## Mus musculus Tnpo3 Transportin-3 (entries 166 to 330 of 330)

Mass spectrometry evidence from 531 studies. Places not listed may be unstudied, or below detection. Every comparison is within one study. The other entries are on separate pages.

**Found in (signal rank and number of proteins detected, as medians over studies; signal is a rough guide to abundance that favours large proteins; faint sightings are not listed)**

lymph node fibroblastic reticular cells | #1700 of 2800 (1 study)
synovial fluid cells | #1800 of 3100 (1 study)
CGR8 cells | #2500 of 6000 (1 study)
femur | #2500 of 6200 (1 study)
3T3-L1 adipocytes | #1800 of 3000 (1 study)
heart left ventricle | #2300 of 5100 (2 studies, 2100 to 2500)
γδT17 cells | #2500 of 6100 (1 study)
stomach | #2800 of 7700 (3 studies, 2600 to 3000)
marginal zone B cells | #2300 of 4900 (1 study)
bone marrow | #2600 of 6200 (3 studies, 1100 to 2900)
splenic marginal zone B cells | #2300 of 4900 (1 study)
blood basophils | #2000 of 3700 (1 study)
prefrontal cortex | #2400 of 5600 (4 studies, 1400 to 2800)
bone marrow neutrophils | #2100 of 4000 (3 studies, 1400 to 2300)
pelvis | #2600 of 6100 (1 study)
small cell lung cancer cells | #2500 of 5700 (1 study)
hippocampal CA pyramidal cell layer | #2000 of 3800 (1 study)
dentate gyrus granule cell layer | #2000 of 3700 (1 study)
peripheral nerve | #1800 of 2900 (1 study)
blood myeloid cells | #2600 of 6000 (1 study)
hepatoma cells | #3100 of 8600 (1 study)
pancreas | #2900 of 7400 (2 studies, 2600 to 3200)
gastric epithelial cells | #2200 of 4400 (1 study)
forebrain excitatory neurons | #2300 of 4700 (1 study)
osteoclasts | #2000 of 3400 (1 study)
forebrain | #2900 of 7600 (1 study)
Y1 cells | #2000 of 3400 (1 study)
cultured microglia | #2900 of 7000 (1 study)
kidney | #2600 of 5800 (18 studies, middle half 2200 to 3000)
Hepa 1-6 cells | #2700 of 6100 (2 studies, 2300 to 3100)
spinal cord | #2500 of 5400 (2 studies, 2300 to 2700)
liver | #2600 of 5700 (50 studies, middle half 2200 to 3100)
RAW264.7 cells (Mus musculus with Streptococcus suis) | #1900 of 2800 (1 study)
microglia | #2700 of 6100 (8 studies, middle half 1900 to 3000)
jejunum | #3100 of 7600 (2 studies, 2900 to 3200)
neural retina | #2800 of 6200 (2 studies, 2300 to 3200)
nucleus pulposus | #2300 of 4300 (1 study)
small intestine epithelium | #2500 of 4900 (1 study)
kidney tubules | #2800 of 6100 (2 studies, 1700 to 3800)
colon epithelial cells | #2700 of 5800 (4 studies, 1000 to 3300)
Paneth cells | #2400 of 4600 (1 study)
granulosa cells | #2000 of 3200 (1 study)
astrocytes | #3000 of 6800 (2 studies, 1700 to 4200)
induced regulatory T cells | #2200 of 3800 (1 study)
cerebellum | #3000 of 6600 (5 studies, 2600 to 3500)
sciatic nerve | #3000 of 6400 (5 studies, 1800 to 3200)
cecum | #2400 of 4200 (1 study)
cortical cultures (Mus musculus with Human alphaherpesvirus 1) | #2400 of 4100 (1 study)
retina | #2900 of 6100 (5 studies, 1700 to 3900)
intestinal epithelial cells | #3200 of 7300 (1 study)
left atrium | #2800 of 5500 (1 study)
gonadal white adipocytes | #3300 of 7600 (1 study)
colon (Mus musculus with Citrobacter rodentium) | #2600 of 4700 (1 study)
skeletal muscle | #2900 of 5600 (4 studies, 2100 to 3400)
brain endothelial cells | #3100 of 6400 (2 studies, 2400 to 3700)
glomerular endothelial cells | #2500 of 4000 (1 study)
Paneth cells (Mus musculus with Salmonella enterica) | #2600 of 4600 (1 study)
Th17 cells | #2700 of 4600 (2 studies, 1600 to 3700)
aorta | #2700 of 4600 (2 studies, 2300 to 3100)
pancreatic epithelial cells | #2900 of 5400 (1 study)
pluripotent stem cells | #3300 of 7000 (1 study)
ventral tegmental area | #2200 of 3200 (1 study)
adipose tissue | #3200 of 6500 (1 study)
dorsal root ganglion | #3600 of 7900 (3 studies, 2400 to 4000)
mesangial cells | #2400 of 3500 (1 study)
kidney glomerulus | #3800 of 8800 (1 study)
subcutaneous white adipose tissue | #3200 of 6100 (3 studies, 2500 to 4100)
heart | #2900 of 4900 (12 studies, middle half 2000 to 3100)
large intestine | #3500 of 7300 (1 study)
intestine | #3700 of 7800 (2 studies, 2600 to 4700)
preCFU-E bone marrow progenitors | #2800 of 4400 (1 study)
mast cells | #3400 of 6600 (1 study)
right atrium | #3200 of 5500 (2 studies, 2800 to 3600)
cortical cultures | #2800 of 4200 (1 study)
soleus muscle | #3100 of 5000 (3 studies, 3000 to 3200)
glomerulus | #3200 of 5100 (2 studies, 2100 to 4200)
left ventricle | #3100 of 5000 (2 studies, 3000 to 3200)
gonadal adipose tissue | #3600 of 6400 (1 study)
cardiomyocytes | #3500 of 5800 (2 studies, 3200 to 3900)
splenic red pulp macrophages | #4000 of 6400 (1 study)

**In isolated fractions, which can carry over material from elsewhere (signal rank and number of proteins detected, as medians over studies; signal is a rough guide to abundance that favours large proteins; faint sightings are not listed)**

embryonic stem cells, cytosol | #660 of 3300 (1 study)
embryonic stem cells, chromatin | #700 of 3500 (3 studies, 520 to 1700)
C2C12 cells, cytoplasm | #1000 of 6900 (1 study)
mesothelial cells, cytosol | #810 of 4200 (1 study)
pancreatic cancer cells, culture medium | #660 of 2800 (1 study)
epiblast stem cells, chromatin | #840 of 4000 (1 study)
brain endothelial cells, extracellular vesicles | #960 of 4900 (1 study)
cancer-associated fibroblasts, culture medium | #800 of 3400 (1 study)
bone marrow, cytoplasm | #1200 of 7300 (1 study)
embryonic stem cells, nuclear extract | #930 of 3800 (1 study)
early differentiated embryonic stem cells, chromatin | #980 of 4200 (1 study)
small intestinal epithelial cells, cytosol | #1100 of 4900 (1 study)
hippocampus, cytosol | #1300 of 7800 (1 study)
cerebral cortex, cytosol | #1400 of 8200 (1 study)
primary myoblasts, cytoplasm | #980 of 3800 (1 study)
brain, nucleus | #880 of 3100 (1 study)
bone marrow neutrophils, neutrophil extracellular traps | #1100 of 4600 (1 study)
embryonic stem cells, nucleus | #1100 of 4200 (1 study)
cortical neuron neurites, neurites | #1200 of 4500 (1 study)
stem cells, chromatin | #1300 of 4600 (1 study)
C2C12 cells, nucleus | #1400 of 5800 (1 study)
mesothelial cells, membranes | #1500 of 6000 (1 study)
cerebral cortex, synaptoneurosomes | #1900 of 8600 (1 study)
cortical neuron soma, soma | #1600 of 5800 (1 study)
liver, cytoplasm | #1900 of 6600 (1 study)
cerebral cortex, synaptosomes | #2100 of 8100 (1 study)
bone marrow, membranes | #2500 of 8900 (1 study)
brain microvessels, microvascular fragments | #2600 of 9100 (1 study)

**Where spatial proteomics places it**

cytoplasm | liver

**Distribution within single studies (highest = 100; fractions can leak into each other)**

right atrium 100, left atrium 93, right ventricle 27, left ventricle 20
thymus 100, spleen 60
blastocyst 100, morula 77, 8-cell embryo 68, 4-cell embryo 48, down to late 1-cell embryo 19
BV-2 cells 100, microglia 93, cultured microglia 37
brain 100, spleen 99, small intestine 90, lung 85, down to kidney 32
paw skin 100, sciatic nerve 17, dorsal spinal cord 14, dorsal root ganglion 12
fractions of neural stem cells: cytosol 100, whole 56, nucleus 21
fractions of 4T1 cells: large extracellular vesicles 100, blebbisomes 81, small extracellular vesicles 63, 2800 g pellet 53, down to motile vesicles 17

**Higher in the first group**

LPS + IL-4 stimulation vs naive — primary B cells from mouse lymph nodes, activated in culture — 1.7-fold (n=3)
anti-CD40 + IL-4 (40 h) vs naive — B cells purified from lymph nodes of adult C57BL/6 mice — 1.5-fold (n=3)
anti-IgM (40 h) vs naive — B cells purified from lymph nodes of adult C57BL/6 mice — 1.6-fold (n=3)
anti-IgM + anti-CD40 (40 h) vs naive — B cells purified from lymph nodes of adult C57BL/6 mice — 1.7-fold (n=3)
anti-IgM + anti-CD40 + IL-4 (40 h) vs naive — B cells purified from lymph nodes of adult C57BL/6 mice — 1.7-fold (n=3)
anti-IgM + IL-4 (40 h) vs naive — B cells purified from lymph nodes of adult C57BL/6 mice — 1.6-fold (n=3)
blastocyst vs full-grown oocyte — blastocysts from C57BL/6J female x PWK/PhJ male mice, cultured in vitro from 8-cell embryos vs full-grown oocytes of C57BL/6J female mice — 4.6-fold (n=2)
mTOR inhibitor (5 days) vs normal E4.5 — single pre-implantation mouse embryos — 2-fold (n=4)
CD3/CD28 stimulation for 48 h vs not stimulated, Foxk1 knockout — CD8+ T cells from wild-type mice — 1.6-fold (n=4)
day 3 vs day 0 of reprogramming, wild-type — mouse embryonic fibroblasts and early iPSC colonies during reprogramming with Yamanaka factors — 1.8-fold (n=3)
day 3 vs day 0 of reprogramming, CYLD-deficient — mouse embryonic fibroblasts and early iPSC colonies during reprogramming with Yamanaka factors — 1.6-fold (n=3)
CHIR99021 only (PD0325901 withdrawn) for 3 days vs 2iL — mouse E14Tg2a embryonic stem cells — 1.6-fold (n=3)
hepatocyte-specific Atg7 knockout vs control — cytoplasmic fraction of livers from 3-month-old C57BL/6 mice — 2.2-fold
DMXAA (4 h) vs DMSO — serum-free conditioned medium of mouse RAW264.7 macrophage cells — 2.3-fold (n=3)

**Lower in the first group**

Lactobacillus reuteri lysate vs untreated, day 8 of differentiation — 3T3-L1 adipocytes differentiated in culture — 2-fold (n=4)
trametinib plus nintedanib (7 days) vs untreated — secreted proteins in concentrated culture supernatant of mouse 9091 pancreatic cancer cells — 1.7-fold (n=3)
wild-type C. rodentium-attached cells (6 dpi) vs uninfected — EpCAM+ colonic epithelial cells sorted from distal colon of C57BL/6 mice — 1.6-fold (n=3)
CRM12 C. rodentium-attached cells (6 dpi) vs uninfected — EpCAM+ colonic epithelial cells sorted from distal colon of C57BL/6 mice — 1.6-fold (n=3)
C. rodentium-attached vs non-attached cells, wild-type infection at 6 dpi — EpCAM+ colonic epithelial cells sorted from distal colon of C57BL/6 mice — 1.5-fold (n=3)
C. rodentium-attached vs non-attached cells, CRM12 infection at 6 dpi — EpCAM+ colonic epithelial cells sorted from distal colon of C57BL/6 mice — 1.5-fold (n=3)
2i + LIF medium vs serum + LIF medium — chromatin purified by SPACE from 46C mouse embryonic stem cells — 1.5-fold (n=2)
6-AN/Cys@ZIF-8 (24 h) vs untreated — mouse Hepa1-6 hepatoma cells — 1.6-fold (n=4)
p62 T352A knock-in vs p62 wild type, both with hepatocyte Atg7 knockout — cytoplasmic fraction of livers from 3-month-old C57BL/6 mice — 2.4-fold
smooth muscle-specific LRP1 knockout vs wild type — superior mesenteric artery of 14-week-old mice — quantified only in wild type (n=4)

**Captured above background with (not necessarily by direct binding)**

CD5-OST pull-down vs wild-type control pull-down, not stimulated — Strep-Tactin pull-downs from short-term expanded primary CD4+ T cells of mice — quantified only in CD5 unstimulated (n=3)
CD5-OST pull-down vs wild-type control pull-down, anti-CD3 and anti-CD4 stimulation for 30 s — Strep-Tactin pull-downs from short-term expanded primary CD4+ T cells of mice — quantified only in CD5 30 s (n=3)
CD5-OST pull-down vs wild-type control pull-down, anti-CD3 and anti-CD4 stimulation for 120 s — Strep-Tactin pull-downs from short-term expanded primary CD4+ T cells of mice — quantified only in CD5 120 s (n=3)
CD5-OST pull-down vs wild-type control pull-down, anti-CD3 and anti-CD4 stimulation for 300 s — Strep-Tactin pull-downs from short-term expanded primary CD4+ T cells of mice — quantified only in CD5 300 s (n=3)
CD5-OST pull-down vs wild-type control pull-down, pervanadate for 300 s — Strep-Tactin pull-downs from short-term expanded primary CD4+ T cells of mice — quantified only in CD5 pervanadate (n=3)
10 µM sterculic acid vs vehicle, both after 100 ng/mL LPS for 24 h — streptavidin pull-downs of biotin-tetrazine clicked proteins from mouse DC2.4 dendritic cells — 2-fold (n=3)
TRF2 ChIP vs IgG ChIP — ChIP pull-downs of crosslinked chromatin from mouse R1E embryonic stem cells — 2.1-fold (n=4)
3XFLAG-TAZ pull-down vs 3XFLAG-Ruby pull-down — anti-FLAG pull-downs from conditionally immortalized mouse podocytes (hsMPs) expressing 3XFLAG-tagged protein — quantified only in TAZ bait (n=5)
Anxa1-Cre APEX2 pull-down vs Cre-negative control, Lrrk2 G2019S vehicle — streptavidin pull-downs of APEX2-biotinylated proteins from the striatum of adult mice with Anxa1-Cre-targeted dopamine axons — quantified only in G2019S vehicle (n=3)
Anxa1-Cre APEX2 pull-down vs Cre-negative control, Lrrk2 G2019S vehicle — streptavidin pull-downs of APEX2-biotinylated proteins from the substantia nigra pars compacta of adult mice with Anxa1-Cre-targeted dopamine neurons — 26-fold (n=3)

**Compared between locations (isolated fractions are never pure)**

MoVes vs small EVs — extracellular vesicles from mouse 4T1 breast cancer cells — 3.3-fold lower (n=3)
MoVes vs large EVs — extracellular vesicles from mouse 4T1 breast cancer cells — 6.7-fold lower (n=3)
isolated brain endothelial cells vs full brain tissue — Mus musculus — 3.1-fold lower (n=4)
kidney vs brain — Mus musculus — 1.5-fold lower (n=2)
kidney vs liver, ZT7 — Mus musculus nuclear extract — 1.6-fold lower (n=3)
left atrium vs left ventricle — heart tissue of mice — 4.5-fold higher (n=3)
lung vs liver, ZT7 — Mus musculus nuclear extract — 1.6-fold lower (n=3)
nucleus vs whole cell input — mouse neural stem cells — 2.7-fold lower (n=4)
nucleus vs cytosol — mouse neural stem cells — 4.9-fold lower (n=4)
sorted mast cells vs total peritoneal exudate cells — Mus musculus — 1.6-fold higher (n=6)
right atrium vs right ventricle — heart tissue of mice — 3-fold higher (n=3)
exosomes vs parental cell lysate — Mus musculus T-cell blasts — 3-fold lower (n=3)

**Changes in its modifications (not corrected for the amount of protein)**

T578 phosphorylation (Q6P2B1): long-acting glucagon analogue vs vehicle, chow diet — liver of mice — 8-fold higher (n=4)
T578 phosphorylation (Q6P2B1): long-acting glucagon analogue vs vehicle, wild type on high-fat diet — liver of mice — 5.7-fold higher (n=4)